Homo sapiens Zinc finger protein 3 (ZNF3)

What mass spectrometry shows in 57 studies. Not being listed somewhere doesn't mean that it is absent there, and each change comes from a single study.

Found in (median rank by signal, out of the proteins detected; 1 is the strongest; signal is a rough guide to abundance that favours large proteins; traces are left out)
Merkel cell carcinoma xenograft tumor (Homo sapiens with Mus musculus) — rank 2900 of 11000 (1 study)
blastocyst — rank 2800 of 5800 (1 study)
2-cell embryo — rank 2900 of 6100 (1 study)
germinal vesicle oocytes — rank 3200 of 6000 (1 study)
naive T cells — rank 3200 of 5400 (1 study)
EBC-1 cells — rank 3900 of 7100 (1 study)
NT2-D1 cells — rank 3300 of 4800 (1 study)
SW480 cells — rank 4400 of 7900 (1 study)
Hep3B2.1-7 cells — rank 4100 of 6600 (1 study)
memory T cells — rank 3800 of 5500 (1 study)
embryoid bodies — rank 4600 of 7200 (1 study)
SH-SY5Y cells — rank 4700 of 7500 (5 studies, 3800 to 6100)
SW620 cells — rank 4800 of 7900 (1 study)
medulloblastoma — rank 5100 of 8200 (1 study)
medulloblastoma tumor — rank 5200 of 8300 (1 study)
induced pluripotent stem cells — rank 5900 of 9600 (3 studies, 4400 to 6200)
SEM cells — rank 5600 of 8100 (1 study)
Flp-In T-REx 293 cells — rank 5600 of 8300 (1 study)
colorectal tumor — rank 6400 of 10000 (1 study)
MDA-MB-468 cells — rank 6700 of 11000 (1 study)
1321N1 cells — rank 6800 of 11000 (1 study)
iPSC-derived cardiomyocytes — rank 6900 of 11000 (1 study)
LS180 cells — rank 7500 of 11000 (1 study)

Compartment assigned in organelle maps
nucleus — NCI-H1568 cells, NCI-H1975 cells, NCI-H2009 cells, NCI-H727 cells, HEK293 cells
nucleosol — HCC827 cells, MCF7 cells

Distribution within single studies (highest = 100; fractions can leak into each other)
bone cancer cell lines 100, prostate cancer cell lines 94, haematopoietic and lymphoid cancer cell lines 87, stomach cancer cell lines 74, down to thyroid cancer cells 18
HCC1187 cells 100, HCC1569 cells 89, MCF7 cells 72, SK-BR-3 cells 71, down to HCC1937 cells 41
HCC2157 cells 100, HCC1599 cells 89, MDA-MB-453 cells 59, SUM185PE cells 55, down to MDA-MB-231 cells 39
SEM cells 100, Kasumi-9 cells 84, Kasumi-2 cells 80, MOLT-4 cells 77, down to TALL-104 cells 35
fractions of neural stem cells: nucleus 100, whole 35, cytosol 17

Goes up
embryoid bodies differentiated from human hi12 iPSCs vs human hi12 induced pluripotent stem cells | embryoid bodies vs iPSCs | 1.3× (n=3)
human HCT-116 colon cancer cells | CB093 (24 h) vs DMSO | 2.6× (n=4)
human HEK293 wild-type cells | hypoxia (1% O2, 1 week) vs normoxia (21% O2) | 1.6× (n=3)
human HEK293T cells | MG132 vs DMSO in complete medium | 2.4× (n=4)
human HEK293T cells | MG132 vs DMSO in cysteine-free medium | 2.4× (n=4)
H9 human embryonic stem cells differentiating into induced neurons by NGN2 induction | day 6 vs day 0 of neuronal differentiation | 1.3× (n=2)
human induced pluripotent stem cells 201B7 vs human dermal fibroblasts HDF1388 in culture | iPSC 201B7 vs parental dermal fibroblasts | quantified only in iPSC (n=3)
human Jurkat T cells | activation for 6 h vs unstimulated | 2.1× (n=3)
human Jurkat T cells | activation for 18 h vs unstimulated | 2× (n=3)
early-stage non-small cell lung cancer tumours | large cell neuroendocrine carcinoma vs adenocarcinoma | 1.5× (n=10)
human MCF7 breast cancer cells | long-term estrogen-deprived (LTED) vs parental, both serum-starved and unstimulated | 3.2× (n=3)
chromatin-enriched fraction of human H9 naive pluripotent stem cells | DNMT3L knockout vs wild type | 2.4× (n=3)

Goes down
10-week cortical organoids differentiated from human induced pluripotent stem cells vs human induced pluripotent stem cells (UCLiOO017-A-1 line) | cortical organoids (IDMA medium) vs undifferentiated iPSCs | quantified only in iPSC (n=3)
embryoid bodies differentiated from human HS980 embryonic stem cells vs human HS980 embryonic stem cells | embryoid body differentiation vs undifferentiated stem cells | 1.5× (n=3)
human IMR90 lung fibroblasts | replicative senescence vs proliferative | 1.7× (n=4)
human IMR90 lung fibroblasts | replicative senescence vs proliferative, both treated with 8 uM Bortezomib for 4 h | 1.6× (n=4)
induced hepatocytes differentiated from human iPSCs in culture vs human induced pluripotent stem cells | induced hepatocytes vs iPSCs, both control | 5.1× (n=5)
H9 human embryonic stem cells differentiating into induced neurons by NGN2 induction | day 2 vs day 0 of neuronal differentiation | 1.5× (n=2)
human induced pluripotent stem cells differentiated into keratinocytes in culture | day 17 of differentiation vs day 0 | 2.5× (n=5)
human LNCaP cells | compound T (48 h) vs DMSO | 2.4× (n=3)
human PANC-1 pancreatic cancer cells | PRLX-93936 (500 nM, 10 h) vs DMSO | 1.5× (n=3)
human PANC-1 pancreatic cancer cells | RMC-7977 (168 h) vs DMSO | 1.6× (n=3)
human SH-SY5Y neuroblastoma cells | FT671 vs DMSO, undifferentiated | 1.7× (n=3)
human SH-SY5Y neuroblastoma cells | retinoic acid then retinoic acid plus TPA in 10% FBS for 6 days vs undifferentiated | 2.6× (n=3)
human SH-SY5Y neuroblastoma cells | differentiation for 10 days vs undifferentiated, wild type | 1.8× (n=3)
human SW1222 colorectal cancer cells | hypoxia vs normoxia, both at pH 6.4 | 1.7× (n=3)
human SW620 colorectal adenocarcinoma cells vs human SW480 colorectal adenocarcinoma cells | SW620 vs SW480 cells | 1.4× (n=3)
human TOV-112D ovarian cancer cells treated with transfection reagent | tRNALeu(TAA) transfection vs no tRNA, both with 100 nM camptothecin | 1.5× (n=3)
human VCaP prostate cancer cells after 2 days in hormone-deprived medium | 1 nM R1881 for 28 h vs DMSO | 1.6× (n=3)

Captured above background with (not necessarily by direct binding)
anti-EZH2 pull-downs from human DIPG007 diffuse midline glioma cells vs anti-IgG control pull-downs from human DIPG007 diffuse midline glioma cells | EZH2 pull-down vs IgG control | 4.2× (n=3)
anti-FLAG pull-downs from nuclear extract of human induced pluripotent stem cells | MBD3-3xFLAG pull-down vs untagged control pull-down | 2.7× (n=3)
streptavidin pull-downs with biotinylated monobodies from human K562 cell lysate | AS25 monobody pull-down vs HA4 Y87A control monobody pull-down | quantified only in AS25 (n=3)
streptavidin pull-downs with biotinylated monobodies from human K562 cell lysate | D-DAM21 pull-down vs L-DAM21 pull-down | 2.7× (n=3)
neutravidin pull-downs of biotinylated proteins from human NB4 cells expressing BirA ligase | C/EBPα p42-BirA vs BirA alone | 3× (n=8)
neutravidin pull-downs of biotinylated proteins from human NB4 cells expressing BirA ligase | C/EBPα p30-BirA vs BirA alone | 5.6× (n=4)
streptavidin pull-downs of biotinylated proteins from human RKO cells expressing TurboID-TRIM52 vs streptavidin pull-downs of biotinylated proteins from human RKO cells expressing TurboID-EGFP | TurboID-TRIM52 pull-down vs TurboID-EGFP pull-down, both with epoxomicin | 8.4× (n=3)

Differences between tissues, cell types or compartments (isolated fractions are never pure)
Homo sapiens CD4+ T cells | nucleus vs cytosol, resting cells | 6.7× higher (n=3)
Homo sapiens CD4+ T cells | membrane/organelle fraction vs cytosol, resting cells | 4.8× higher (n=3)
human neural stem cells | nucleus vs whole cell input | 2.4× higher (n=4)
human neural stem cells | nucleus vs cytosol | 4.8× higher (n=4)

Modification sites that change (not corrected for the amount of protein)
S143 phosphorylation (P17036): human BL-2 Burkitt lymphoma cells | 30 min anti-IgM stimulation vs unstimulated, both with DMSO solvent | 1.6× lower (n=2)
T223 phosphorylation (P17036): human BE(2)-C MYCN-amplified neuroblastoma cells | vincristine vs untreated | 3.2× higher (n=3)